== Danio rerio si:ch211-31o18.2 – Novel protein [Q1LYQ0] ==

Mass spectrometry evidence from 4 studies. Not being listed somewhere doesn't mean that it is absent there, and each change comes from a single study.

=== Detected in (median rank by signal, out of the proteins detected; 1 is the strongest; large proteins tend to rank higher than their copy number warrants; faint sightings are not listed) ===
- liver — no. 630 of 5200 (1 study)
- gastrointestinal tract — no. 500 of 1700 (1 study)
- embryo — no. 2200 of 3800 (1 study)
- PAC2 cells — no. 3900 of 6400 (1 study)

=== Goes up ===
- zebrafish PAC2 embryonic cell line cultured cells | day 14 (stationary phase) vs day 8 (exponential phase) | 1.9-fold (n=4)
- zebrafish PAC2 embryonic cell line cultured cells | day 28 (late stationary phase) vs day 4 (early exponential phase) | 3.1-fold (n=3)
- zebrafish PAC2 embryonic cell line cultured cells | day 18 (early stationary phase) vs day 7 (mid-exponential phase) | 2.4-fold (n=3)